## Bos taurus RFC3 – Replication factor C subunit 3

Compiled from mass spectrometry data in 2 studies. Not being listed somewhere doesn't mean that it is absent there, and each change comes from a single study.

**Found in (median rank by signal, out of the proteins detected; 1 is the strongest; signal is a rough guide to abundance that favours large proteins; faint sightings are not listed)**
- MDBK cells [no. 1200 of 3100 (1 study)]
- MDBK cells (Bos taurus with Caprine alphaherpesvirus 1) [no. 1300 of 3100 (1 study)]
- granulosa cells [no. 1600 of 4100 (1 study)]